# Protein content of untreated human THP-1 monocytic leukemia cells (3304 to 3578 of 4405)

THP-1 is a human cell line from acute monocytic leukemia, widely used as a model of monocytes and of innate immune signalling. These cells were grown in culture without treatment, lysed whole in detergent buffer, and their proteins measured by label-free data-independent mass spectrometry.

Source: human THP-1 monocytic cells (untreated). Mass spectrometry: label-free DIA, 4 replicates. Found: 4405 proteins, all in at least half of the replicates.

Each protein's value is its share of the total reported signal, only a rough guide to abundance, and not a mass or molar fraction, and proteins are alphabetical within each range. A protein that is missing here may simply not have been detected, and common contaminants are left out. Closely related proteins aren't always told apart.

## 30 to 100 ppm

| gene | description |
| --- | --- |
| AARSD1 | Alanyl-tRNA editing protein Aarsd1 |
| ACSF3 | Malonate--CoA ligase ACSF3, mitochondrial |
| ACTA2 | Actin, aortic smooth muscle |
| ACTR3B | Actin-related protein 3B |
| ANXA8/ANXA8L1 | Annexin A8 |
| AR | Androgen receptor |
| ASPH | Aspartyl/asparaginyl beta-hydroxylase |
| CD99L2 | CD99 antigen-like protein 2 |
| COPS7A | COP9 signalosome complex subunit 7a |
| ECE1 | Endothelin-converting enzyme 1 |
| EDEM1 | ER degradation-enhancing alpha-mannosidase-like protein 1 |
| EFR3A | Protein EFR3 homolog A |
| EIF4ENIF1 | Eukaryotic translation initiation factor 4E transporter |
| ELMOD2 | ELMO domain-containing protein 2 |
| EPC1 | Enhancer of polycomb homolog 1 |
| EXOC7 | Exocyst complex component 7 |
| GATAD2B | Transcriptional repressor p66-beta |
| GNAQ | Guanine nucleotide-binding protein G(q) subunit alpha |
| GPSM1 | G-protein-signaling modulator 1 |
| IBA57 | Iron-sulfur cluster assembly factor IBA57, mitochondrial |
| IPO11 | Importin-11 |
| IRF2BPL | Probable E3 ubiquitin-protein ligase IRF2BPL |
| KIF14 | Kinesin-like protein KIF14 |
| KIF15 | Kinesin-like protein KIF15 |
| L3HYPDH | Trans-3-hydroxy-L-proline dehydratase |
| MAP2K7 | Dual specificity mitogen-activated protein kinase kinase 7 |
| MARK3 | MAP/microtubule affinity-regulating kinase 3 |
| MIA2 | Melanoma inhibitory activity protein 2 |
| MUS81 | Structure-specific endonuclease subunit MUS81 |
| MYSM1 | Deubiquitinase MYSM1 |
| NAA10 | N-alpha-acetyltransferase 10 |
| NACA | Nascent polypeptide-associated complex subunit alpha, muscle-specific form |
| NCAPH2 | Condensin-2 complex subunit H2 |
| NTHL1 | Endonuclease III-like protein 1 |
| OAS3 | 2'-5'-oligoadenylate synthase 3 |
| PAFAH1B1 | Platelet-activating factor acetylhydrolase IB subunit beta |
| PMM1 | Phosphomannomutase 1 |
| POLR1B | DNA-directed RNA polymerase I subunit RPA2 |
| RAPGEF6 | Rap guanine nucleotide exchange factor 6 |
| SLFN11 | Schlafen family member 11 |
| SPTLC1 | Serine palmitoyltransferase 1 |
| SRBD1 | S1 RNA-binding domain-containing protein 1 |
| STARD7 | StAR-related lipid transfer protein 7, mitochondrial |
| STRAP | Serine-threonine kinase receptor-associated protein |
| UBE3A | Ubiquitin-protein ligase E3A |
| VAMP2 | Vesicle-associated membrane protein 2 |
| VPS13B | Intermembrane lipid transfer protein VPS13B |
| WDR37 | WD repeat-containing protein 37 |
| ZCCHC3 | Zinc finger CCHC domain-containing protein 3 |
| ZMIZ2 | Zinc finger MIZ domain-containing protein 2 |
| ZWILCH | Protein zwilch homolog |

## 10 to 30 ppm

| gene | name |
| --- | --- |
| ABCA2 | ATP-binding cassette sub-family A member 2 |
| ADAMTS2 | A disintegrin and metalloproteinase with thrombospondin motifs 2 |
| AFG2A | ATPase family gene 2 protein homolog A |
| AKAP9 | A-kinase anchor protein 9 |
| ANKRD44 | Serine/threonine-protein phosphatase 6 regulatory ankyrin repeat subunit B |
| ANP32D | Acidic leucine-rich nuclear phosphoprotein 32 family member D |
| AP4M1 | AP-4 complex subunit mu-1 |
| APBA2 | Amyloid-beta A4 precursor protein-binding family A member 2 |
| APOL2 | Apolipoprotein L2 |
| ARHGAP18 | Rho GTPase-activating protein 18 |
| ARHGEF16 | Rho guanine nucleotide exchange factor 16 |
| ASL | Argininosuccinate lyase |
| ATG101 | Autophagy-related protein 101 |
| ATRIP | ATR-interacting protein |
| ATXN1L | Ataxin-1-like |
| B3GNT2 | N-acetyllactosaminide beta-1,3-N-acetylglucosaminyltransferase 2 |
| BANP | Protein BANP |
| BCLAF1 | Bcl-2-associated transcription factor 1 |
| BICRA | BRD4-interacting chromatin-remodeling complex-associated protein |
| BLOC1S3 | Biogenesis of lysosome-related organelles complex 1 subunit 3 |
| BMP2K | BMP-2-inducible protein kinase |
| BPTF | Nucleosome-remodeling factor subunit BPTF |
| BRD9 | Bromodomain-containing protein 9 |
| BRPF3 | Bromodomain and PHD finger-containing protein 3 |
| C15orf39 | Uncharacterized protein C15orf39 |
| CARD6 | Caspase recruitment domain-containing protein 6 |
| CBFA2T3 | Protein CBFA2T3 |
| CCDC93 | Coiled-coil domain-containing protein 93 |
| CD82 | CD82 antigen |
| CDKAL1 | Threonylcarbamoyladenosine tRNA methylthiotransferase |
| CEP350 | Centrosome-associated protein 350 |
| CHPF2 | Chondroitin sulfate glucuronyltransferase |
| CNTRL | Centriolin |
| COG2 | Conserved oligomeric Golgi complex subunit 2 |
| COG6 | Conserved oligomeric Golgi complex subunit 6 |
| COQ4 | Ubiquinone biosynthesis protein COQ4 homolog, mitochondrial |
| CSF2RA | Granulocyte-macrophage colony-stimulating factor receptor subunit alpha |
| CSNK2A1 | Casein kinase II subunit alpha |
| CUL5 | Cullin-5 |
| CYTH4 | Cytohesin-4 |
| DCK | Deoxycytidine kinase |
| DGLUCY | D-glutamate cyclase, mitochondrial |
| DHRS7B | Dehydrogenase/reductase SDR family member 7B |
| DHX57 | Putative ATP-dependent RNA helicase DHX57 |
| DICER1 | Endoribonuclease Dicer |
| DMAP1 | DNA methyltransferase 1-associated protein 1 |
| DNAJC9 | DnaJ homolog subfamily C member 9 |
| DOCK10 | Dedicator of cytokinesis protein 10 |
| DOT1L | Histone-lysine N-methyltransferase, H3 lysine-79 specific |
| DPYD | Dihydropyrimidine dehydrogenase [NADP(+)] |
| DSP | Desmoplakin |
| EGLN1 | Egl nine homolog 1 |
| EIF2AK4 | eIF-2-alpha kinase GCN2 |
| ELL | RNA polymerase II elongation factor ELL |
| ENOSF1 | Mitochondrial enolase superfamily member 1 |
| EOGT | EGF domain-specific O-linked N-acetylglucosamine transferase |
| EPM2AIP1 | EPM2A-interacting protein 1 |
| ESCO2 | N-acetyltransferase ESCO2 |
| ETF1 | Eukaryotic peptide chain release factor subunit 1 |
| F11R | Junctional adhesion molecule A |
| FABP5 | Fatty acid-binding protein 5 |
| FAM120B | Constitutive coactivator of peroxisome proliferator-activated receptor gamma |
| FAM98C | Protein FAM98C |
| FBRSL1 | Fibrosin-1-like protein |
| FECH | Ferrochelatase, mitochondrial |
| FGD2 | FYVE, RhoGEF and PH domain-containing protein 2 |
| FKBPL | FK506-binding protein-like |
| FNDC3B | Fibronectin type III domain-containing protein 3B |
| FNIP1 | Folliculin-interacting protein 1 |
| FOXK2 | Forkhead box protein K2 |
| FUT8 | Alpha-(1,6)-fucosyltransferase |
| GDI1 | Rab GDP dissociation inhibitor alpha |
| GIPC1 | PDZ domain-containing protein GIPC1 |
| GLE1 | mRNA export factor GLE1 |
| GPN1 | GPN-loop GTPase 1 |
| GRAMD4 | GRAM domain-containing protein 4 |
| GRB2 | Growth factor receptor-bound protein 2 |
| HDAC5 | Histone deacetylase 5 |
| HS2ST1 | Heparan sulfate 2-O-sulfotransferase 1 |
| IFRD2 | Interferon-related developmental regulator 2 |
| IGFLR1 | IGF-like family receptor 1 |
| IKBKE | Inhibitor of nuclear factor kappa-B kinase subunit epsilon |
| ILVBL | 2-hydroxyacyl-CoA lyase 2 |
| INPP5B | Type II inositol 1,4,5-trisphosphate 5-phosphatase |
| IRGQ | Immunity-related GTPase family Q protein |
| ITPR2 | Inositol 1,4,5-trisphosphate-gated calcium channel ITPR2 |
| ITPRIP | Inositol 1,4,5-trisphosphate receptor-interacting protein |
| JAK2 | Tyrosine-protein kinase JAK2 |
| JMY | Junction-mediating and -regulatory protein |
| KHDC4 | KH homology domain-containing protein 4 |
| KIF1C | Kinesin-like protein KIF1C |
| KLHL42 | Kelch-like protein 42 |
| KNL1 | Outer kinetochore KNL1 complex subunit KNL1 |
| LENG9 | Leukocyte receptor cluster member 9 |
| LIMK2 | LIM domain kinase 2 |
| LRRC58 | Leucine-rich repeat-containing protein 58 |
| LRRFIP2 | Leucine-rich repeat flightless-interacting protein 2 |
| LRSAM1 | E3 ubiquitin-protein ligase LRSAM1 |
| MAN1A2 | Mannosyl-oligosaccharide 1,2-alpha-mannosidase IB |
| MAN2A2 | Alpha-mannosidase 2x |
| MAP2K4 | Dual specificity mitogen-activated protein kinase kinase 4 |
| MAP3K4 | Mitogen-activated protein kinase kinase kinase 4 |
| MAVS | Mitochondrial antiviral-signaling protein |
| MEAF6 | Chromatin modification-related protein MEAF6 |
| Mgu | Uroporphyrinogen-III synthase |
| MINDY1 | Ubiquitin carboxyl-terminal hydrolase MINDY-1 |
| MON2 | Protein MON2 homolog |
| MORC2 | ATPase MORC2 |
| MOSPD2 | Motile sperm domain-containing protein 2 |
| MRPL16 | Large ribosomal subunit protein uL16m |
| NAIP | Baculoviral IAP repeat-containing protein 1 |
| NCK2 | Cytoplasmic protein NCK2 |
| NEDD4 | E3 ubiquitin-protein ligase NEDD4 |
| NEK7 | Serine/threonine-protein kinase Nek7 |
| NEO1 | Neogenin |
| NFATC1 | Nuclear factor of activated T-cells, cytoplasmic 1 |
| NFX1 | Transcriptional repressor NF-X1 |
| NGRN | Neugrin |
| NHSL3 | NHS-like protein 3 |
| NIBAN1 | Protein Niban 1 |
| NME4 | Nucleoside diphosphate kinase, mitochondrial |
| NOTCH2 | Neurogenic locus notch homolog protein 2 |
| NR1H2 | Oxysterols receptor LXR-beta |
| NUDT14 | Uridine diphosphate glucose pyrophosphatase NUDT14 |
| NUDT5 | ADP-sugar pyrophosphatase |
| OAS2 | 2'-5'-oligoadenylate synthase 2 |
| OFD1 | Centriole and centriolar satellite protein OFD1 |
| PAK4 | Serine/threonine-protein kinase PAK 4 |
| PARP10 | Protein mono-ADP-ribosyltransferase PARP10 |
| PARP14 | Protein mono-ADP-ribosyltransferase PARP14 |
| PATZ1 | POZ-, AT hook-, and zinc finger-containing protein 1 |
| PDK1 | [Pyruvate dehydrogenase (acetyl-transferring)] kinase isozyme 1, mitochondrial |
| PDPK1 | 3-phosphoinositide-dependent protein kinase 1 |
| PEAK1 | Inactive tyrosine-protein kinase PEAK1 |
| PELO | Protein pelota homolog |
| PEX5 | Peroxisomal targeting signal 1 receptor |
| PHC3 | Polyhomeotic-like protein 3 |
| PHKA2 | Phosphorylase b kinase regulatory subunit alpha, liver isoform |
| PI4K2B | Phosphatidylinositol 4-kinase type 2-beta |
| PI4KB | Phosphatidylinositol 4-kinase beta |
| PITHD1 | PITH domain-containing protein 1 |
| PKD2 | Polycystin-2 |
| PLA2G4A | Cytosolic phospholipase A2 |
| PLEKHA2 | Pleckstrin homology domain-containing family A member 2 |
| PLRG1 | Pleiotropic regulator 1 |
| POLA1 | DNA polymerase alpha catalytic subunit |
| POLR2C | DNA-directed RNA polymerase II subunit RPB3 |
| PPIL2 | RING-type E3 ubiquitin-protein ligase PPIL2 |
| PPM1H | Protein phosphatase 1H |
| PPME1 | Protein phosphatase methylesterase 1 |
| PPP1R16A | Protein phosphatase 1 regulatory subunit 16A |
| PRAG1 | Inactive tyrosine-protein kinase PRAG1 |
| PRIM1 | DNA primase small subunit |
| PRMT9 | Protein arginine N-methyltransferase 9 |
| PRORP | Mitochondrial ribonuclease P catalytic subunit |
| PRRC2B | Protein PRRC2B |
| PSIP1 | PC4 and SFRS1-interacting protein |
| PSMB5 | Proteasome subunit beta type-5 |
| PTDSS1 | Phosphatidylserine synthase 1 |
| PTPRS | Receptor-type tyrosine-protein phosphatase S |
| RAB4B | Ras-related protein Rab-4B |
| RAD17 | Cell cycle checkpoint protein RAD17 |
| RAD51 | DNA repair protein RAD51 homolog 1 |
| RBM25 | RNA-binding protein 25 |
| RDH11 | Retinol dehydrogenase 11 |
| RIGI | Antiviral innate immune response receptor RIG-I |
| RIN1 | Ras and Rab interactor 1 |
| RPP30 | Ribonuclease P protein subunit p30 |
| RREB1 | Ras-responsive element-binding protein 1 |
| SCMH1 | Polycomb protein SCMH1 |
| SCML2 | Sex comb on midleg-like protein 2 |
| SCPEP1 | Retinoid-inducible serine carboxypeptidase |
| SDAD1 | Protein SDA1 homolog |
| SEPTIN8 | Septin-8 |
| SGO2 | Shugoshin 2 |
| SH3BGRL3 | SH3 domain-binding glutamic acid-rich-like protein 3 |
| SIRT3 | NAD-dependent protein deacetylase sirtuin-3, mitochondrial |
| SLC25A11 | Mitochondrial 2-oxoglutarate/malate carrier protein |
| SLC2A5 | Solute carrier family 2, facilitated glucose transporter member 5 |
| SLC30A7 | Zinc transporter 7 |
| SLC30A9 | Proton-coupled zinc antiporter SLC30A9, mitochondrial |
| SLX4 | Structure-specific endonuclease subunit SLX4 |
| SORD | Sorbitol dehydrogenase |
| SPR | Sepiapterin reductase |
| SPTLC2 | Serine palmitoyltransferase 2 |
| SQSTM1 | Sequestosome-1 |
| SRA1 | Steroid receptor RNA activator 1 |
| STK11IP | Serine/threonine-protein kinase 11-interacting protein |
| STRN4 | Striatin-4 |
| SURF1 | Surfeit locus protein 1 |
| TAB2 | TGF-beta-activated kinase 1 and MAP3K7-binding protein 2 |
| TAF5 | Transcription initiation factor TFIID subunit 5 |
| TBC1D31 | TBC1 domain family member 31 |
| TCEAL5/TCEAL3 | Transcription elongation factor A protein-like 5 |
| TDP1 | Tyrosyl-DNA phosphodiesterase 1 |
| TENT2 | Poly(A) RNA polymerase GLD2 |
| TGFB1I1 | Transforming growth factor beta-1-induced transcript 1 protein |
| TGS1 | Trimethylguanosine synthase |
| TIMMDC1 | Complex I assembly factor TIMMDC1, mitochondrial |
| TM7SF2 | Delta(14)-sterol reductase TM7SF2 |
| TMEM63A | Mechanosensitive cation channel TMEM63A |
| TNS1 | Tensin-1 |
| TRIM38 | E3 ubiquitin-protein ligase TRIM38 |
| TSEN34 | tRNA-splicing endonuclease subunit Sen34 |
| TTC13 | Tetratricopeptide repeat protein 13 |
| TUT1 | Speckle targeted PIP5K1A-regulated poly(A) polymerase |
| TUT4 | Terminal uridylyltransferase 4 |
| TXLNG | Gamma-taxilin |
| TXNDC11 | Thioredoxin domain-containing protein 11 |
| UBE2Z | Ubiquitin-conjugating enzyme E2 Z |
| UBR2 | E3 ubiquitin-protein ligase UBR2 |
| UCKL1 | Uridine-cytidine kinase-like 1 |
| UTP25 | U3 small nucleolar RNA-associated protein 25 homolog |
| VIRMA | Protein virilizer homolog |
| VPS35L | VPS35 endosomal protein-sorting factor-like |
| VPS45 | Vacuolar protein sorting-associated protein 45 |
| VRK3 | Serine/threonine-protein kinase VRK3 |
| WDR73 | Integrator complex assembly factor WDR73 |
| YKT6 | Synaptobrevin homolog YKT6 |
| YME1L1 | ATP-dependent zinc metalloprotease YME1L1 |
| ZMYM2 | Zinc finger MYM-type protein 2 |
| ZNF217 | Zinc finger protein 217 |
| ZNF888 | Zinc finger protein 888 |
| ZNFX1 | NFX1-type zinc finger-containing protein 1 |